**Human iPSC-derived neural progenitor cells from Leigh syndrome and control lines: whole-cell proteome (rows 1–294 of 7659)**

Neural progenitor cells were derived from induced pluripotent stem cells of people with Leigh syndrome caused by defects in MT-ATP6, a mitochondrially encoded subunit of ATP synthase, and from healthy control lines. Leigh syndrome is a severe inherited mitochondrial disease that affects the developing brain. The cells received either vehicle (DMSO) or 10 µM sildenafil, a phosphodiesterase 5 inhibitor, for 16 hours, and all these conditions are pooled here into one overall inventory of the cells' proteins.

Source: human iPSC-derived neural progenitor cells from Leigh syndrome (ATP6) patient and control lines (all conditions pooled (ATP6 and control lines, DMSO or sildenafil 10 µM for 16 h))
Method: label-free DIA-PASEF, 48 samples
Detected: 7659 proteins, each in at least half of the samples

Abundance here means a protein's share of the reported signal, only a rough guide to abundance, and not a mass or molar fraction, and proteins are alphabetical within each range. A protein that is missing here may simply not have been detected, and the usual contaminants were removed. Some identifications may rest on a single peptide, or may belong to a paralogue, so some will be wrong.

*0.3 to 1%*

| gene name | description |
| --- | --- |
| ATP5F1B | ATP synthase F(1) complex subunit beta, mitochondrial |
| ENO1 | Alpha-enolase |
| GAPDH | Glyceraldehyde-3-phosphate dehydrogenase |
| GSTP1 | Glutathione S-transferase P |
| H4C1 | Histone H4 |
| HNRNPC | Heterogeneous nuclear ribonucleoproteins C1/C2 |
| HNRNPD | Heterogeneous nuclear ribonucleoprotein D0 |
| HNRNPK | Heterogeneous nuclear ribonucleoprotein K |
| HNRNPU | Heterogeneous nuclear ribonucleoprotein U |
| HSPA5 | Endoplasmic reticulum chaperone BiP |
| HSPA8 | Heat shock cognate 71 kDa protein |
| HSPE1 | 10 kDa heat shock protein, mitochondrial |
| LDHB | L-lactate dehydrogenase B chain |
| PDIA3 | Protein disulfide-isomerase A3 |
| TUBB | Tubulin beta chain |
| VIM | Vimentin |
| YWHAE | 14-3-3 protein epsilon |

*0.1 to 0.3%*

| gene | name |
| --- | --- |
| AHCY | Adenosylhomocysteinase |
| ALYREF | THO complex subunit 4 |
| APEX1 | DNA repair nuclease/redox regulator APEX1 |
| ATP5F1A | ATP synthase F(1) complex subunit alpha, mitochondrial |
| BASP1 | Brain acid soluble protein 1 |
| CALR | Calreticulin |
| CANX | Calnexin |
| CCT3 | T-complex protein 1 subunit gamma |
| CFL1 | Cofilin-1 |
| CKB | Creatine kinase B-type |
| COTL1 | Coactosin-like protein |
| CRABP1 | Cellular retinoic acid-binding protein 1 |
| CRABP2 | Cellular retinoic acid-binding protein 2 |
| DBN1 | Drebrin |
| DDX39B | Spliceosome RNA helicase DDX39B |
| EEF1G | Elongation factor 1-gamma |
| EEF2 | Elongation factor 2 |
| FASN | Fatty acid synthase |
| FBL | rRNA 2'-O-methyltransferase fibrillarin |
| FGFBP3 | Fibroblast growth factor-binding protein 3 |
| FKBP10 | Peptidyl-prolyl cis-trans isomerase FKBP10 |
| GDI2 | Rab GDP dissociation inhibitor beta |
| H2AC21 | Histone H2A type 2-B |
| HDGF | Hepatoma-derived growth factor |
| HNRNPA0 | Heterogeneous nuclear ribonucleoprotein A0 |
| HNRNPA1 | Heterogeneous nuclear ribonucleoprotein A1 |
| HNRNPA2B1 | Heterogeneous nuclear ribonucleoproteins A2/B1 |
| HNRNPA3 | Heterogeneous nuclear ribonucleoprotein A3 |
| HNRNPAB | Heterogeneous nuclear ribonucleoprotein A/B |
| HNRNPDL | Heterogeneous nuclear ribonucleoprotein D-like |
| HNRNPH1 | Heterogeneous nuclear ribonucleoprotein H |
| HNRNPL | Heterogeneous nuclear ribonucleoprotein L |
| HNRNPM | Heterogeneous nuclear ribonucleoprotein M |
| HNRNPR | Heterogeneous nuclear ribonucleoprotein R |
| HP1BP3 | Heterochromatin protein 1-binding protein 3 |
| HSP90AA1 | Heat shock protein HSP 90-alpha |
| HSP90AB1 | Heat shock protein HSP 90-beta |
| HSP90B1 | Endoplasmin |
| HSPA9 | Stress-70 protein, mitochondrial |
| HSPD1 | 60 kDa heat shock protein, mitochondrial |
| HYOU1 | Hypoxia up-regulated protein 1 |
| IGF2BP1 | Insulin-like growth factor 2 mRNA-binding protein 1 |
| IGF2BP3 | Insulin-like growth factor 2 mRNA-binding protein 3 |
| ILF2 | Interleukin enhancer-binding factor 2 |
| ILF3 | Interleukin enhancer-binding factor 3 |
| KHDRBS1 | KH domain-containing, RNA-binding, signal transduction-associated protein 1 |
| KPNB1 | Importin subunit beta-1 |
| LMNB1 | Lamin-B1 |
| LRRC59 | Leucine-rich repeat-containing protein 59 |
| MAP1B | Microtubule-associated protein 1B |
| MARCKS | Myristoylated alanine-rich C-kinase substrate |
| MARCKSL1 | MARCKS-related protein |
| MARK3 | MAP/microtubule affinity-regulating kinase 3 |
| MATR3 | Matrin-3 |
| MDH1 | Malate dehydrogenase, cytoplasmic |
| MDH2 | Malate dehydrogenase, mitochondrial |
| MIF | Macrophage migration inhibitory factor |
| NAP1L1 | Nucleosome assembly protein 1-like 1 |
| NASP | Nuclear autoantigenic sperm protein |
| NCL | Nucleolin |
| NES | Nestin |
| NONO | Non-POU domain-containing octamer-binding protein |
| NPM1 | Nucleophosmin |
| P4HB | Protein disulfide-isomerase |
| PARP1 | Poly [ADP-ribose] polymerase 1 |
| PCBP1 | Poly(rC)-binding protein 1 |
| PCNA | Proliferating cell nuclear antigen |
| PDIA4 | Protein disulfide-isomerase A4 |
| PDIA6 | Protein disulfide-isomerase A6 |
| PEBP1 | Phosphatidylethanolamine-binding protein 1 |
| PFN1 | Profilin-1 |
| PGD | 6-phosphogluconate dehydrogenase, decarboxylating |
| PGK1 | Phosphoglycerate kinase 1 |
| PGRMC1 | Membrane-associated progesterone receptor component 1 |
| PKM | Pyruvate kinase PKM |
| PPIA | Peptidyl-prolyl cis-trans isomerase A |
| PPIB | Peptidyl-prolyl cis-trans isomerase B |
| PRDX1 | Peroxiredoxin-1 |
| PRDX2 | Peroxiredoxin-2 |
| PRDX6 | Peroxiredoxin-6 |
| PSAP | Prosaposin |
| PTBP1 | Polypyrimidine tract-binding protein 1 |
| PTGES3 | Prostaglandin E synthase 3 |
| PTMS | Parathymosin |
| RAN | GTP-binding nuclear protein Ran |
| RBBP4 | Histone-binding protein RBBP4 |
| RCN1 | Reticulocalbin-1 |
| RPL10A | Large ribosomal subunit protein uL1 |
| RPL11 | Large ribosomal subunit protein uL5 |
| RPL12 | Large ribosomal subunit protein uL11 |
| RPL13A | Large ribosomal subunit protein uL13 |
| RPL17 | Large ribosomal subunit protein uL22 |
| RPL18 | Large ribosomal subunit protein eL18 |
| RPL18A | Large ribosomal subunit protein eL20 |
| RPL19 | Large ribosomal subunit protein eL19 |
| RPL21 | Large ribosomal subunit protein eL21 |
| RPL23A | Large ribosomal subunit protein uL23 |
| RPL24 | Large ribosomal subunit protein eL24 |
| RPL28 | Large ribosomal subunit protein eL28 |
| RPL29 | Large ribosomal subunit protein eL29 |
| RPL3 | Large ribosomal subunit protein uL3 |
| RPL31 | Large ribosomal subunit protein eL31 |
| RPL32 | Large ribosomal subunit protein eL32 |
| RPL34 | Large ribosomal subunit protein eL34 |
| RPL35 | Large ribosomal subunit protein uL29 |
| RPL35A | Large ribosomal subunit protein eL33 |
| RPL4 | Large ribosomal subunit protein uL4 |
| RPL5 | Large ribosomal subunit protein uL18 |
| RPL6 | Large ribosomal subunit protein eL6 |
| RPL7 | Large ribosomal subunit protein uL30 |
| RPL7A | Large ribosomal subunit protein eL8 |
| RPLP0 | Large ribosomal subunit protein uL10 |
| RPLP1 | Large ribosomal subunit protein P1 |
| RPLP2 | Large ribosomal subunit protein P2 |
| RPS12 | Small ribosomal subunit protein eS12 |
| RPS13 | Small ribosomal subunit protein uS15 |
| RPS14 | Small ribosomal subunit protein uS11 |
| RPS16 | Small ribosomal subunit protein uS9 |
| RPS18 | Small ribosomal subunit protein uS13 |
| RPS19 | Small ribosomal subunit protein eS19 |
| RPS20 | Small ribosomal subunit protein uS10 |
| RPS23 | Small ribosomal subunit protein uS12 |
| RPS25 | Small ribosomal subunit protein eS25 |
| RPS27 | Small ribosomal subunit protein eS27 |
| RPS3 | Small ribosomal subunit protein uS3 |
| RPS3A | Small ribosomal subunit protein eS1 |
| RPS4X | Small ribosomal subunit protein eS4, X isoform |
| RPS5 | Small ribosomal subunit protein uS7 |
| RPS6 | Small ribosomal subunit protein eS6 |
| RPS7 | Small ribosomal subunit protein eS7 |
| RPS8 | Small ribosomal subunit protein eS8 |
| RPS9 | Small ribosomal subunit protein uS4 |
| SEPTIN2 | Septin-2 |
| SERPINH1 | Serpin H1 |
| SFPQ | Splicing factor, proline- and glutamine-rich |
| SHMT2 | Serine hydroxymethyltransferase, mitochondrial |
| SNRPD2 | Small nuclear ribonucleoprotein Sm D2 |
| SRP14 | Signal recognition particle 14 kDa protein |
| SRP9 | Signal recognition particle 9 kDa protein |
| SRSF1 | Serine/arginine-rich splicing factor 1 |
| STIP1 | Stress-induced-phosphoprotein 1 |
| STMN1 | Stathmin |
| TKT | Transketolase |
| TMPO |  |
| TPI1 | Triosephosphate isomerase |
| TRA2B | Transformer-2 protein homolog beta |
| TRIM28 | Transcription intermediary factor 1-beta |
| TUBB3 | Tubulin beta-3 chain |
| TXN | Thioredoxin |
| VCP | Transitional endoplasmic reticulum ATPase |
| VDAC1 | Non-selective voltage-gated ion channel VDAC1 |
| VDAC2 | Non-selective voltage-gated ion channel VDAC2 |
| XRCC5 | X-ray repair cross-complementing protein 5 |
| XRCC6 | X-ray repair cross-complementing protein 6 |
| YBX1 | Y-box-binding protein 1 |
| YWHAZ | 14-3-3 protein zeta/delta |

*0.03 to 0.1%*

| symbol | protein |
| --- | --- |
| ACAT2 | Acetyl-CoA acetyltransferase, cytosolic |
| AKR1B1 | Aldo-keto reductase family 1 member B1 |
| ALDOA | Fructose-bisphosphate aldolase A |
| ANP32A | Acidic leucine-rich nuclear phosphoprotein 32 family member A |
| ATP5PO | ATP synthase peripheral stalk subunit OSCP, mitochondrial |
| BZW1 | eIF5-mimic protein 2 |
| C1QBP | Complement component 1 Q subcomponent-binding protein, mitochondrial |
| CAB39 | Calcium-binding protein 39 |
| CACYBP | Calcyclin-binding protein |
| CALU | Calumenin |
| CAMKV | CaM kinase-like vesicle-associated protein |
| CAP1 | Adenylyl cyclase-associated protein 1 |
| CAPZA1 | F-actin-capping protein subunit alpha-1 |
| CCT4 | T-complex protein 1 subunit delta |
| CCT5 | T-complex protein 1 subunit epsilon |
| CCT6A | T-complex protein 1 subunit zeta |
| CCT8 | T-complex protein 1 subunit theta |
| CENPV | Centromere protein V |
| CIRBP | Cold-inducible RNA-binding protein |
| CLTC | Clathrin heavy chain 1 |
| CNN3 | Calponin-3 |
| CORO1C | Coronin-1C |
| DBI | Acyl-CoA-binding protein |
| DDX17 | Probable ATP-dependent RNA helicase DDX17 |
| DHCR24 | Delta(24)-sterol reductase |
| DHX9 | ATP-dependent RNA helicase A |
| DLD | Dihydrolipoyl dehydrogenase, mitochondrial |
| DPYSL2 | Dihydropyrimidinase-related protein 2 |
| EEF1B2 | Elongation factor 1-beta |
| EIF4A1 | Eukaryotic initiation factor 4A-I |
| ELAVL1 | ELAV-like protein 1 |
| ERP29 | Endoplasmic reticulum resident protein 29 |
| EWSR1 | RNA-binding protein EWS |
| FAU | Ubiquitin-like FUBI-ribosomal protein eS30 fusion protein |
| FEN1 | Flap endonuclease 1 |
| FH | Fumarate hydratase, mitochondrial |
| FLNA | Filamin-A |
| FSCN1 | Fascin |
| FUBP1 | Far upstream element-binding protein 1 |
| GANAB | Neutral alpha-glucosidase AB |
| GLO1 | Lactoylglutathione lyase |
| GMPS | GMP synthase [glutamine-hydrolyzing] |
| GOT2 | Aspartate aminotransferase, mitochondrial |
| H1-5 | Histone H1.5 |
| HMGB2 | High mobility group protein B2 |
| HMGN1 | Non-histone chromosomal protein HMG-14 |
| HNRNPF | Heterogeneous nuclear ribonucleoprotein F |
| HNRNPH3 | Heterogeneous nuclear ribonucleoprotein H3 |
| HNRNPUL2 | Heterogeneous nuclear ribonucleoprotein U-like protein 2 |
| HSD17B4 | Peroxisomal multifunctional enzyme type 2 |
| HSP90AB2P | Putative heat shock protein HSP 90-beta 2 |
| HSPA4 | Heat shock 70 kDa protein 4 |
| HSPH1 | Heat shock protein 105 kDa |
| IDH2 | Isocitrate dehydrogenase [NADP], mitochondrial |
| IGF2BP2 | Insulin-like growth factor 2 mRNA-binding protein 2 |
| IMPDH2 | Inosine-5'-monophosphate dehydrogenase 2 |
| KHSRP | Far upstream element-binding protein 2 |
| LAMB1 | Laminin subunit beta-1 |
| LRPPRC | Leucine-rich PPR motif-containing protein, mitochondrial |
| LSM2 | U6 snRNA-associated Sm-like protein LSm2 |
| MACROH2A1 | Core histone macro-H2A.1 |
| MSI1 | RNA-binding protein Musashi homolog 1 |
| NACA |  |
| NOP58 | Nucleolar protein 58 |
| NUDC | Nuclear migration protein nudC |
| NUDT21 | Cleavage and polyadenylation specificity factor subunit 5 |
| OLA1 | Obg-like ATPase 1 |
| PA2G4 | Proliferation-associated protein 2G4 |
| PARK7 | Parkinson disease protein 7 |
| PCBP2 | Poly(rC)-binding protein 2 |
| PFN2 | Profilin-2 |
| PHB |  |
| PHGDH | D-3-phosphoglycerate dehydrogenase |
| PPP2R1A | Serine/threonine-protein phosphatase 2A 65 kDa regulatory subunit A alpha isoform |
| PRKCSH | Glucosidase 2 subunit beta |
| PRKDC | DNA-dependent protein kinase catalytic subunit |
| PRPF19 | Pre-mRNA-processing factor 19 |
| PSAT1 | Phosphoserine aminotransferase |
| PSMA6 | Proteasome subunit alpha type-6 |
| RACK1 | Small ribosomal subunit protein RACK1 |
| RANBP1 | Ran-specific GTPase-activating protein |
| RARS1 | Arginine--tRNA ligase, cytoplasmic |
| RCC1 | Regulator of chromosome condensation |
| RPL10 | Large ribosomal subunit protein uL16 |
| RPL13 | Large ribosomal subunit protein eL13 |
| RPL14 | Large ribosomal subunit protein eL14 |
| RPL15 | Large ribosomal subunit protein eL15 |
| RPL27 | Large ribosomal subunit protein eL27 |
| RPL27A | Large ribosomal subunit protein uL15 |
| RPL30 | Large ribosomal subunit protein eL30 |
| RPN1 | Dolichyl-diphosphooligosaccharide--protein glycosyltransferase subunit 1 |
| RPS11 | Small ribosomal subunit protein uS17 |
| RPS15 | Small ribosomal subunit protein uS19 |
| RPS2 | Small ribosomal subunit protein uS5 |
| RPS29 | Small ribosomal subunit protein uS14 |
| RPSA | Small ribosomal subunit protein uS2 |
| RTCB | RNA-splicing ligase RtcB homolog |
| RUVBL1 | RuvB-like 1 |
| SARNP | SAP domain-containing ribonucleoprotein |
| SF3B1 | Splicing factor 3B subunit 1 |
| SF3B2 | Splicing factor 3B subunit 2 |
| SNRPD3 | Small nuclear ribonucleoprotein Sm D3 |
| SNU13 | NHP2-like protein 1 |
| SOD1 | Superoxide dismutase [Cu-Zn] |
| SRSF2 | Serine/arginine-rich splicing factor 2 |
| SRSF6 | Serine/arginine-rich splicing factor 6 |
| SRSF7 | Serine/arginine-rich splicing factor 7 |
| SSB | Lupus La protein |
| SYNCRIP | Heterogeneous nuclear ribonucleoprotein Q |
| THRAP3 | Thyroid hormone receptor-associated protein 3 |
| TOMM20 | Mitochondrial import receptor subunit TOM20 homolog |
| TOP1 | DNA topoisomerase 1 |
| TTC13 | Tetratricopeptide repeat protein 13 |
| TUBB2B | Tubulin beta-2B chain |
| TUBB4B | Tubulin beta-4B chain |
| U2AF2 | Splicing factor U2AF 65 kDa subunit |
| UBE2V1 | Ubiquitin-conjugating enzyme E2 variant 1 |
| UCHL1 | Ubiquitin carboxyl-terminal hydrolase isozyme L1 |
| VDAC3 | Non-selective voltage-gated ion channel VDAC3 |
| YWHAB | 14-3-3 protein beta/alpha |
| YWHAQ | 14-3-3 protein theta |

The most abundant proteins are those expected of dividing cells: histones, heterogeneous nuclear ribonucleoproteins, ribosomal proteins, glycolytic enzymes such as LDHB, ENO1, GAPDH and TPI1, and chaperones. Vimentin, CRABP1, IGF2BP1 and brain-type creatine kinase (CKB) rank high, which fits a proliferating neural progenitor identity. Because patient and control lines and both treatments are combined, this list describes the cell type in general rather than any one condition. The 48 samples are triplicates from only eight lines (four patient, four control) under two treatments, not 48 independent individuals.